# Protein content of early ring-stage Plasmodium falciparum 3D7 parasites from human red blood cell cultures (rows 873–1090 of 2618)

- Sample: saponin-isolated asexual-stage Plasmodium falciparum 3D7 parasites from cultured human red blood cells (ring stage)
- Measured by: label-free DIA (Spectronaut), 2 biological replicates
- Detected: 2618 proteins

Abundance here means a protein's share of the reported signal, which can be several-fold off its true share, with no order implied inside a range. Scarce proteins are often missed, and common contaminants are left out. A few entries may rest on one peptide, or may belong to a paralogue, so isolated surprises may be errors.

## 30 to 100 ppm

| Gene | Protein | Organism |
| --- | --- | --- |
| ABCB6 | ATP-binding cassette sub-family B member 6 | Homo sapiens |
| ACHE | Acetylcholinesterase | Homo sapiens |
| ACLY | ATP-citrate synthase | Homo sapiens |
| ACSL6 | Long-chain-fatty-acid--CoA ligase 6 | Homo sapiens |
| ACTR1A | Alpha-centractin | Homo sapiens |
| ADK | Adenosine kinase | Homo sapiens |
| CALR | Calreticulin | Homo sapiens |
| CAPN5 | Calpain-5 | Homo sapiens |
| CD44 | CD44 antigen | Homo sapiens |
| CENPF | Centromere protein F | Homo sapiens |
| COASY | Bifunctional coenzyme A synthase | Homo sapiens |
| CYB5R3 | NADH-cytochrome b5 reductase 3 | Homo sapiens |
| CYBRD1 | Plasma membrane ascorbate-dependent reductase CYBRD1 | Homo sapiens |
| DNM2 | Dynamin-2 | Homo sapiens |
| EEF1A1/EEF1A1P5 | Elongation factor 1-alpha 1 | Homo sapiens |
| EIF2S1 | Eukaryotic translation initiation factor 2 subunit 1 | Homo sapiens |
| EIF5 | Eukaryotic translation initiation factor 5 | Homo sapiens |
| GAPVD1 | GTPase-activating protein and VPS9 domain-containing protein 1 | Homo sapiens |
| GCLM | Glutamate--cysteine ligase regulatory subunit | Homo sapiens |
| GNAI3 | Guanine nucleotide-binding protein G(i) subunit alpha-3 | Homo sapiens |
| GSTO1 | Glutathione S-transferase omega-1 | Homo sapiens |
| H2AC4/H2AC11/H2AC7/… | Histone H2A type 1-B/E | Homo sapiens |
| H2BC12/H2BC11/H2BC17/… | Histone H2B type 1-K | Homo sapiens |
| HBQ1 | Hemoglobin subunit theta-1 | Homo sapiens |
| HPRT1 | Hypoxanthine-guanine phosphoribosyltransferase | Homo sapiens |
| HSPA4 | Heat shock 70 kDa protein 4 | Homo sapiens |
| IDE | Insulin-degrading enzyme | Homo sapiens |
| LDHB | L-lactate dehydrogenase B chain | Homo sapiens |
| OXSR1 | Serine/threonine-protein kinase OSR1 | Homo sapiens |
| PAFAH1B3 | Platelet-activating factor acetylhydrolase IB subunit alpha1 | Homo sapiens |
| PAICS | Bifunctional phosphoribosylaminoimidazole carboxylase/phosphoribosylaminoimidazole succinocarboxamide synthetase | Homo sapiens |
| PALS2 | Protein PALS2 | Homo sapiens |
| PF3D7_0104500 | conserved protein, unknown function | Plasmodium falciparum |
| PF3D7_0106800 | ras-related protein Rab-5C | Plasmodium falciparum |
| PF3D7_0107500 | Niemann-Pick type C1-related protein | Plasmodium falciparum |
| PF3D7_0109000 | photosensitized INA-labeled protein PHIL1 | Plasmodium falciparum |
| PF3D7_0110700 | chromatin assembly factor 1 protein WD40 domain, putative | Plasmodium falciparum |
| PF3D7_0111500 | UMP-CMP kinase, putative | Plasmodium falciparum |
| PF3D7_0204200 | conserved Plasmodium protein, unknown function | Plasmodium falciparum |
| PF3D7_0204700 | hexose transporter | Plasmodium falciparum |
| PF3D7_0206700 | adenylosuccinate lyase | Plasmodium falciparum |
| PF3D7_0207600 | serine repeat antigen 5 | Plasmodium falciparum |
| PF3D7_0209400 | conserved protein, unknown function | Plasmodium falciparum |
| PF3D7_0210100 | 60S ribosomal protein L37ae, putative | Plasmodium falciparum |
| PF3D7_0210900 | conserved Plasmodium protein, unknown function | Plasmodium falciparum |
| PF3D7_0214900 | rhoptry neck protein 6 | Plasmodium falciparum |
| PF3D7_0215700 | DNA-directed RNA polymerase II subunit RPB2, putative | Plasmodium falciparum |
| PF3D7_0303200 | HAD superfamily protein, putative | Plasmodium falciparum |
| PF3D7_0303300 | DNA-directed RNA polymerases I, II, and III subunit RPABC2, putative | Plasmodium falciparum |
| PF3D7_0304400 | 60S ribosomal protein L44 | Plasmodium falciparum |
| PF3D7_0308500 | activator of Hsp90 ATPase, putative | Plasmodium falciparum |
| PF3D7_0313000 | conserved Plasmodium protein, unknown function | Plasmodium falciparum |
| PF3D7_0317800 | 26S proteasome non-ATPase regulatory subunit 9, putative | Plasmodium falciparum |
| PF3D7_0320500 | nicotinamidase, putative | Plasmodium falciparum |
| PF3D7_0323700 | U4/U6.U5 tri-snRNP-associated protein 1, putative | Plasmodium falciparum |
| PF3D7_0405100 | protein transport protein Sec24B, putative | Plasmodium falciparum |
| PF3D7_0405400 | pre-mRNA-processing-splicing factor 8, putative | Plasmodium falciparum |
| PF3D7_0413700 | lysine decarboxylase-like protein, putative | Plasmodium falciparum |
| PF3D7_0416400 | histone acetyltransferase, putative | Plasmodium falciparum |
| PF3D7_0418500 | trafficking protein particle complex subunit 3, putative | Plasmodium falciparum |
| PF3D7_0419400 | conserved Plasmodium protein, unknown function | Plasmodium falciparum |
| PF3D7_0419700 | apical merozoite protein | Plasmodium falciparum |
| PF3D7_0422100 | transmembrane emp24 domain-containing protein, putative | Plasmodium falciparum |
| PF3D7_0422500 | pre-mRNA-splicing helicase BRR2, putative | Plasmodium falciparum |
| PF3D7_0423500 | glideosome associated protein with multiple membrane spans 2 | Plasmodium falciparum |
| PF3D7_0423700 | early transcribed membrane protein 4 | Plasmodium falciparum |
| PF3D7_0505200 | actin-like protein, putative | Plasmodium falciparum |
| PF3D7_0507600 | protein CAF40, putative | Plasmodium falciparum |
| PF3D7_0507700 | nuclear protein localization protein 4, putative | Plasmodium falciparum |
| PF3D7_0507800 | conserved protein, unknown function | Plasmodium falciparum |
| PF3D7_0508300 | triose phosphate transporter | Plasmodium falciparum |
| PF3D7_0508900 | conserved Plasmodium protein, unknown function | Plasmodium falciparum |
| PF3D7_0512000 | prefoldin subunit 6, putative | Plasmodium falciparum |
| PF3D7_0512700 | orotate phosphoribosyltransferase | Plasmodium falciparum |
| PF3D7_0519700 | FoP domain-containing protein, putative | Plasmodium falciparum |
| PF3D7_0521700 | ATP-dependent RNA helicase DDX1, putative | Plasmodium falciparum |
| PF3D7_0529400 | conserved Plasmodium protein, unknown function | Plasmodium falciparum |
| PF3D7_0529500 | cell cycle regulator protein, putative | Plasmodium falciparum |
| PF3D7_0606700 | coatomer alpha subunit, putative | Plasmodium falciparum |
| PF3D7_0606800 | VFT protein | Plasmodium falciparum |
| PF3D7_0609000 | nucleoporin NUP637, putative | Plasmodium falciparum |
| PF3D7_0612100 | eukaryotic translation initiation factor 3 subunit L, putative | Plasmodium falciparum |
| PF3D7_0617300 | conserved Plasmodium protein, unknown function | Plasmodium falciparum |
| PF3D7_0618500 | malate dehydrogenase | Plasmodium falciparum |
| PF3D7_0619500 | acyl-CoA synthetase | Plasmodium falciparum |
| PF3D7_0629900 | sec14-like cytosolic factor or phosphatidylinositol/phosphatidylcholine transfer protein, putative | Plasmodium falciparum |
| PF3D7_0703700 | conserved protein, unknown function | Plasmodium falciparum |
| PF3D7_0704300 | conserved Plasmodium membrane protein, unknown function | Plasmodium falciparum |
| PF3D7_0708100 | DNA-directed RNA polymerases I, II, and III subunit RPABC5, putative | Plasmodium falciparum |
| PF3D7_0714600 | conserved protein, unknown function | Plasmodium falciparum |
| PF3D7_0717500 | calcium-dependent protein kinase 4 | Plasmodium falciparum |
| PF3D7_0720400 | apoptosis-inducing factor, putative | Plasmodium falciparum |
| PF3D7_0722200 | rhoptry-associated leucine zipper-like protein 1 | Plasmodium falciparum |
| PF3D7_0723800 | conserved Plasmodium protein, unknown function | Plasmodium falciparum |
| PF3D7_0802000 | glutamate dehydrogenase, putative | Plasmodium falciparum |
| PF3D7_0803700 | tubulin gamma chain | Plasmodium falciparum |
| PF3D7_0810300 | protein phosphatase PPM5, putative | Plasmodium falciparum |
| PF3D7_0815200 | importin subunit beta, putative | Plasmodium falciparum |
| PF3D7_0819000 | conserved Plasmodium protein, unknown function | Plasmodium falciparum |
| PF3D7_0820700 | 2-oxoglutarate dehydrogenase E1 component | Plasmodium falciparum |
| PF3D7_0821000 | conserved Plasmodium protein, unknown function | Plasmodium falciparum |
| PF3D7_0823300 | histone acetyltransferase GCN5 | Plasmodium falciparum |
| PF3D7_0824600 | Fe-S cluster assembly protein DRE2, putative | Plasmodium falciparum |
| PF3D7_0828300 | conserved protein, unknown function | Plasmodium falciparum |
| PF3D7_0828900 | conserved protein, unknown function | Plasmodium falciparum |
| PF3D7_0830600 | Plasmodium exported protein (PHISTc), unknown function | Plasmodium falciparum |
| PF3D7_0904800 | replication protein A1, small fragment | Plasmodium falciparum |
| PF3D7_0909800 | small nuclear ribonucleoprotein Sm D3, putative | Plasmodium falciparum |
| PF3D7_0912500 | SAP domain-containing protein, putative | Plasmodium falciparum |
| PF3D7_0912800 | tRNA (adenine(58)-N(1))-methyltransferase non-catalytic subunit TRM6, putative | Plasmodium falciparum |
| PF3D7_0914100 | conserved Plasmodium protein, unknown function | Plasmodium falciparum |
| PF3D7_0915700 | cytochrome c oxidase subunit ApiCOX30, putative | Plasmodium falciparum |
| PF3D7_0919800 | TLD domain-containing protein | Plasmodium falciparum |
| PF3D7_0923000 | DNA-directed RNA polymerase II subunit RPB3, putative | Plasmodium falciparum |
| PF3D7_0926700 | glutamine-dependent NAD(+) synthetase, putative | Plasmodium falciparum |
| PF3D7_0929900 | conserved Plasmodium protein, unknown function | Plasmodium falciparum |
| PF3D7_1002100 | EMP1-trafficking protein | Plasmodium falciparum |
| PF3D7_1003800 | U5 small nuclear ribonucleoprotein component, putative | Plasmodium falciparum |
| PF3D7_1004300 | E3 ubiquitin-protein ligase, putative | Plasmodium falciparum |
| PF3D7_1010700 | dolichyl-phosphate-mannose--protein mannosyltransferase, putative | Plasmodium falciparum |
| PF3D7_1017500 | myosin essential light chain ELC | Plasmodium falciparum |
| PF3D7_1022900 | CDGSH iron-sulfur domain-containing protein, putative | Plasmodium falciparum |
| PF3D7_1025000 | EF-hand calcium-binding domain-containing protein, putative | Plasmodium falciparum |
| PF3D7_1025300 | conserved protein, unknown function | Plasmodium falciparum |
| PF3D7_1035300 | glutamate-rich protein GLURP | Plasmodium falciparum |
| PF3D7_1105600 | translocon component PTEX88 | Plasmodium falciparum |
| PF3D7_1106000 | RuvB-like helicase 2 | Plasmodium falciparum |
| PF3D7_1107800 | AP2 domain transcription factor, putative | Plasmodium falciparum |
| PF3D7_1108700 | heat shock protein J2 | Plasmodium falciparum |
| PF3D7_1117100 | ubiquitin carboxyl-terminal hydrolase UCH54 | Plasmodium falciparum |
| PF3D7_1119000 | acyl-CoA-binding protein, putative | Plasmodium falciparum |
| PF3D7_1119300 | splicing factor U2AF small subunit, putative | Plasmodium falciparum |
| PF3D7_1119900 | protein transport protein SEC16, putative | Plasmodium falciparum |
| PF3D7_1123400 | translation elongation factor EF-1, subunit alpha, putative | Plasmodium falciparum |
| PF3D7_1124700 | GrpE protein homolog, mitochondrial, putative | Plasmodium falciparum |
| PF3D7_1128200 | multiprotein-bridging factor 1, putative | Plasmodium falciparum |
| PF3D7_1129900 | major facilitator superfamily-related transporter, putative | Plasmodium falciparum |
| PF3D7_1131100 | serpentine receptor, putative | Plasmodium falciparum |
| PF3D7_1135400 | conserved Plasmodium protein, unknown function | Plasmodium falciparum |
| PF3D7_1135900 | 3-oxo-5-alpha-steroid 4-dehydrogenase, putative | Plasmodium falciparum |
| PF3D7_1136700 | conserved Plasmodium protein, unknown function | Plasmodium falciparum |
| PF3D7_1138000 | conserved Plasmodium protein, unknown function | Plasmodium falciparum |
| PF3D7_1142100 | conserved Plasmodium protein, unknown function | Plasmodium falciparum |
| PF3D7_1149400 | Plasmodium exported protein, unknown function | Plasmodium falciparum |
| PF3D7_1215900 | serpentine receptor, putative | Plasmodium falciparum |
| PF3D7_1218600 | arginine--tRNA ligase | Plasmodium falciparum |
| PF3D7_1219600 | aminophospholipid-transporting P-ATPase | Plasmodium falciparum |
| PF3D7_1222700 | glideosome-associated protein 45 | Plasmodium falciparum |
| PF3D7_1224000 | GTP cyclohydrolase 1 | Plasmodium falciparum |
| PF3D7_1224900 | splicing factor 3B subunit 6, putative | Plasmodium falciparum |
| PF3D7_1228800 | WD repeat-containing protein, putative | Plasmodium falciparum |
| PF3D7_1229300 | conserved Plasmodium protein, unknown function | Plasmodium falciparum |
| PF3D7_1247400 | peptidyl-prolyl cis-trans isomerase FKBP35 | Plasmodium falciparum |
| PF3D7_1248900 | 26S protease regulatory subunit 8, putative | Plasmodium falciparum |
| PF3D7_1251200 | coronin | Plasmodium falciparum |
| PF3D7_1304100 | DNA ligase I | Plasmodium falciparum |
| PF3D7_1304500 | small heat shock protein, putative | Plasmodium falciparum |
| PF3D7_1306200 | conserved protein, unknown function | Plasmodium falciparum |
| PF3D7_1308300 | 40S ribosomal protein S27 | Plasmodium falciparum |
| PF3D7_1313900 | ankyrin-repeat protein, putative | Plasmodium falciparum |
| PF3D7_1317000 | U4/U6.U5 tri-snRNP-associated protein 2, putative | Plasmodium falciparum |
| PF3D7_1320800 | dihydrolipoyllysine-residue succinyltransferase component of 2-oxoglutarate dehydrogenase complex | Plasmodium falciparum |
| PF3D7_1324400 | PRELI domain-containing protein, putative | Plasmodium falciparum |
| PF3D7_1325000 | U6 snRNA-associated Sm-like protein LSm6, putative | Plasmodium falciparum |
| PF3D7_1329100 | myosin F, putative | Plasmodium falciparum |
| PF3D7_1330800 | RNA-binding protein, putative | Plasmodium falciparum |
| PF3D7_1332000 | syntaxin, Qa-SNARE family | Plasmodium falciparum |
| PF3D7_1340700 | ras-related protein Rab-11B | Plasmodium falciparum |
| PF3D7_1340900 | sodium-dependent phosphate transporter | Plasmodium falciparum |
| PF3D7_1345100 | thioredoxin 2 | Plasmodium falciparum |
| PF3D7_1349500 | conserved Plasmodium protein, unknown function | Plasmodium falciparum |
| PF3D7_1360100 | RNA-binding protein, putative | Plasmodium falciparum |
| PF3D7_1364100 | 6-cysteine protein | Plasmodium falciparum |
| PF3D7_1367100 | U1 small nuclear ribonucleoprotein 70 kDa homolog, putative | Plasmodium falciparum |
| PF3D7_1401100 | DnaJ protein, putative | Plasmodium falciparum |
| PF3D7_1404900 | conserved Plasmodium protein, unknown function | Plasmodium falciparum |
| PF3D7_1405600 | ribonucleoside-diphosphate reductase small chain, putative | Plasmodium falciparum |
| PF3D7_1406800 | glideosome associated protein with multiple membrane spans 3 | Plasmodium falciparum |
| PF3D7_1407500 | multifunctional methyltransferase subunit TRM112, putative | Plasmodium falciparum |
| PF3D7_1409300 | DNA damage-inducible protein 1, putative | Plasmodium falciparum |
| PF3D7_1412800 | glycylpeptide N-tetradecanoyltransferase | Plasmodium falciparum |
| PF3D7_1417800 | DNA replication licensing factor MCM2 | Plasmodium falciparum |
| PF3D7_1419200 | thioredoxin-like protein, putative | Plasmodium falciparum |
| PF3D7_1439600 | cytochrome c oxidase subunit ApiCOX26, putative | Plasmodium falciparum |
| PF3D7_1439700 | leucine carboxyl methyltransferase, putative | Plasmodium falciparum |
| PF3D7_1447700 | conserved protein, unknown function | Plasmodium falciparum |
| PF3D7_1447900 | multidrug resistance protein 2 | Plasmodium falciparum |
| PF3D7_1456700 | conserved Plasmodium protein, unknown function | Plasmodium falciparum |
| PF3D7_1458400 | aminodeoxychorismate lyase | Plasmodium falciparum |
| PF3D7_1460100 | FYVE and coiled-coil domain-containing protein | Plasmodium falciparum |
| PF3D7_1460400 | ubiquitin carboxyl-terminal hydrolase isozyme L3 | Plasmodium falciparum |
| PF3D7_1463900 | EF-hand calcium-binding domain-containing protein, putative | Plasmodium falciparum |
| PF3D7_1471200 | inorganic anion exchanger, inorganic anion antiporter | Plasmodium falciparum |
| PF3D7_1473700 | nucleoporin NUP116/NSP116, putative | Plasmodium falciparum |
| PF3D7_1474500 | splicing factor 3A subunit 1, putative | Plasmodium falciparum |
| PFKL | ATP-dependent 6-phosphofructokinase, liver type | Homo sapiens |
| PLSCR4 | Phospholipid scramblase 4 | Homo sapiens |
| PRKACA | cAMP-dependent protein kinase catalytic subunit alpha | Homo sapiens |
| PRPS1 | Ribose-phosphate pyrophosphokinase 1 | Homo sapiens |
| PRPSAP2 | Phosphoribosyl pyrophosphate synthase-associated protein 2 | Homo sapiens |
| PSMA5 | Proteasome subunit alpha type-5 | Homo sapiens |
| PSMB2 | Proteasome subunit beta type-2 | Homo sapiens |
| PSMC1 | 26S proteasome regulatory subunit 4 | Homo sapiens |
| PSMD12 | 26S proteasome non-ATPase regulatory subunit 12 | Homo sapiens |
| PSMD8 | 26S proteasome non-ATPase regulatory subunit 8 | Homo sapiens |
| PSME1 | Proteasome activator complex subunit 1 | Homo sapiens |
| PSMF1 | Proteasome inhibitor PI31 subunit | Homo sapiens |
| PURA | Transcriptional activator protein Pur-alpha | Homo sapiens |
| RAB14 | Ras-related protein Rab-14 | Homo sapiens |
| RNF123 | E3 ubiquitin-protein ligase RNF123 | Homo sapiens |
| RPLP0 | Large ribosomal subunit protein uL10 | Homo sapiens |
| RPLP2 | Large ribosomal subunit protein P2 | Homo sapiens |
| RTN3 | Reticulon-3 | Homo sapiens |
| SCFD1 | Sec1 family domain-containing protein 1 | Homo sapiens |
| SEMA7A | Semaphorin-7A | Homo sapiens |
| SH3BGRL2 | SH3 domain-binding glutamic acid-rich-like protein 2 | Homo sapiens |
| SVIP | Small VCP/p97-interacting protein | Homo sapiens |
| USP14 | Ubiquitin carboxyl-terminal hydrolase 14 | Homo sapiens |